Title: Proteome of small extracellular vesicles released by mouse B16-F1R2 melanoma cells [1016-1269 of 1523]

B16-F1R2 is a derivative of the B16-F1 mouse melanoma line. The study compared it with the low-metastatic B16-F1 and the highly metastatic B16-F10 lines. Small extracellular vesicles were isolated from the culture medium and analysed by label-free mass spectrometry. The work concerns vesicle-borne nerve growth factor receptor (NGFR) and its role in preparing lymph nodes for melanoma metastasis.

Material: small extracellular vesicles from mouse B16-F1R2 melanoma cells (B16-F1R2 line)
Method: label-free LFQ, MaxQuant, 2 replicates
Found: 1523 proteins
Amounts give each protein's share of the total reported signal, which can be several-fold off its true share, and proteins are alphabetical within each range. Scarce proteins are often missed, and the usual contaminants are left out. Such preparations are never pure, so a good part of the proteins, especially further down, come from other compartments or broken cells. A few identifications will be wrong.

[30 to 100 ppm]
gene name,accession
Aaas,P58742
Aars1,Q8BGQ7
Abce1,P61222
Abhd17c,Q8VCV1
Adcy3,Q8VHH7
Afdn,Q9QZQ1
Aldh1a1,P24549
Arhgef39,Q66JY6
Asah2,Q9JHE3
Asns,Q61024
B4galt1,P15535
Bcam,Q9R069
Calu,O35887
Cbr1,P48758
Cpne2,P59108
Csnk1d,Q9DC28
Csnk2a2,O54833
Cyb5a,P56395
Cyrib,Q921M7
Dhdds,Q99KU1
Dnajb1,Q9QYJ3
Dync1li1,Q8R1Q8
Eml2,Q7TNG5
Epb41l5,Q8BGS1
Ephx1,Q9D379
F11r,O88792
Fam20c,Q5MJS3
Fam234a,Q8C0Z1
Fh,P97807
Frk,Q922K9
Gars1,Q9CZD3
Gng10,Q9CXP8
Gns,Q8BFR4
Got1,P05201
Gpr107,Q8BUV8
Gpr108,Q91WD0
Hspa2,P17156
Impdh2,P24547
Ipo7,Q9EPL8
Kiaa0319l,Q8K135
Kif5b,Q61768
Kpna2,P52293
Kras,P32883
Lgals8,Q9JL15
Mob1a/Mob1b,Q921Y0
Mtap,Q9CQ65
Myl12b/Myl9,Q3THE2
Nans,Q99J77
Nid1,P10493
Nid2,O88322
Nme1,P15532
Nucb1,Q02819
Otub1,Q7TQI3
P2rx7,Q9Z1M0
Palm,Q9Z0P4
Pals2,Q9JLB0
Pcmt1,P23506
Pepd,Q11136
Pfas,Q5SUR0
Phb2,O35129
Prep,Q9QUR6
Psma1,Q9R1P4
Psmb6,Q60692
Psmd12,Q9D8W5
Psmd7,P26516
Ptbp1,P17225
Q8C708,Q8C708
Rab12,P35283
Relt,Q8BX43
Rpl10a,P53026
Rpl28,P41105
Rps7,P62082
Rtn4,Q99P72
Ruvbl1,P60122
Sdc2,P43407
Septin11,Q8C1B7
Slc11a2,P49282
Slc19a2,Q9EQN9
Slc35f1,Q8BGK5
Slc35f6,Q8VE96
Slc6a17,Q8BJI1
Slc9a8,Q8R4D1
Snf8,Q9CZ28
St3gal1,P54751
Strap,Q9Z1Z2
Tkt,P40142
Tm9sf1,Q9DBU0
Tmem165,P52875
Tmem198b,Q8CFU0
Trim25,Q61510
Tubb4a,Q9D6F9
Twf1,Q91YR1
Uqcrc2,Q9DB77
Wars1,P32921
Xpr1,Q9Z0U0
Yipf6,Q8BR70
Zdhhc15,Q8BGJ0

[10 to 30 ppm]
gene name,protein id
Abhd13,Q80UX8
Abhd17a,Q99JW1
Abi1,Q8CBW3
Ace,P09470
Actr1a,P61164
Adam19,O35674
Aldh2,P47738
Angptl3,Q9R182
Anln,Q8K298
Anpep,P97449
Anxa4,P97429
Ap1b1,O35643
Arhgap1,Q5FWK3
Arpc3,Q9JM76
Atp6v1c1,Q9Z1G3
Atp6v1f,Q9D1K2
Bnip3l,Q9Z2F7
Capn7,Q9R1S8
Cav1,P49817
Cd320,Q9Z1P5
Cd47,Q61735
Cd82,P40237
Clcn5,Q9WVD4
Clcn7,O70496
Clstn3,Q99JH7
Cltb,Q6IRU5
Cpe,Q00493
Cpne3,Q8BT60
Crkl,P47941
Cryab,P23927
Csnk1g1,Q8BTH8
Ctdnep1,Q3TP92
Ctsa,P16675
Dbnl,Q62418
Dnajb4,Q9D832
Dnm2,P39054
Dync1i2,O88487
Eef1b,O70251
Eif3b,Q8JZQ9
Eif3f,Q9DCH4
Epha7,Q61772
Fam171a1,A2ATL1
FRRS1,Q8K385
Frs2,Q8C180
Fuca2,Q99KR8
Fzd6,Q61089
Ggt1,Q60928
Glt8d1,Q6NSU3
Gnb4,P29387
Golm1,Q91XA2
Got2,P05202
Gpc1,Q9QZF2
Guf1,Q8C3X4
Hmgcs1,Q8JZK9
Hnrnpa3,Q8BG05
Hspb1,P14602
Lrrc57,Q9D1G5
Lrrc8c,Q8R502
Lta4h,P24527
Mapre1,Q61166
Mcoln1,Q99J21
Mcoln2,Q8K595
Memo1,Q91VH6
Mfsd14b,Q8CIA9
Mrpl35,Q9CQL6
Mtpn,P62774
Nagpa,Q8BJ48
Napg,Q9CWZ7
Nbeal2,Q6ZQA0
Ncald,Q91X97
Nin,Q61043
Nras,P08556
Nutf2,P61971
Ola1,Q9CZ30
Oxct1,Q9D0K2
P4ha1,Q60715
Pacc1,Q9D771
Pafah1b1,P63005
Pdia4,P08003
Pdia6,Q922R8
Pef1,Q8BFY6
Phb1,P67778
Picalm,Q7M6Y3
Pip4p1,Q3TWL2
Plin3,Q9DBG5
Plpp1,Q61469
Pol,P10400
Ppa1,Q9D819
Ppp2r2a,Q6P1F6
Psma3,O70435
Psmd1,Q3TXS7
Psmd13,Q9WVJ2
Psmd14,O35593
Psmd6,Q99JI4
Ptges3,Q9R0Q7
Ptma,P26350
Ptprf,A2A8L5
Pxdn,Q3UQ28
Pygb,Q8CI94
Qtrt2,B8ZXI1
Rab13,Q9DD03
Rab18,P35293
Rab23,P35288
Rab33b,O35963
Rbm3,O89086
Rbp1,Q00915
Rnf13,O54965
Rnf19b,A2A7Q9
Rpl12,P35979
Rpl23,P62830
Rpl23a,P62751
Rpl36,P47964
Rps14,P62264
Rps15,P62843
Rps15a,P62245
Rsu1,Q01730
S100a13,P97352
Sars1,P26638
Scfd1,Q8BRF7
Serbp1,Q9CY58
Sh3pxd2a,O89032
Shmt2,Q9CZN7
Slc19a1,P41438
Slc25a3,Q8VEM8
Slc25a4,P48962
Slc36a1,Q8K4D3
Slc44a2,Q8BY89
Sntb2,Q61235
Snx6,Q6P8X1
Src,P05480
Syncrip,Q7TMK9
Syngr2,O55101
Sypl1,D6RFU9
Tacc1,Q6Y685
Tbk1,Q9WUN2
Tie1,Q06806
Tmed7,E9Q7G1
Tmem104,Q3TB48
Tmem106c,Q80VP8
Tmem192,Q9CXT7
Tmem268,Q8R239
Tmem63a,Q91YT8
Tmem67,Q8BR76
Tnpo1,Q8BFY9
Trim32,Q8CH72
Tubb6,Q922F4
Ube2d2/Ube2d3/Ube2d2b/…,P62838
Ube2k,P61087
Ubr4,A2AN08
Ulk3,Q3U3Q1
Usp9x,P70398
Utrn,E9Q6R7
Vdac3,Q60931
Vps37a,Q8CHS8
Wwp1,Q8BZZ3
Ykt6,Q9CQW1
Zfyve16,Q80U44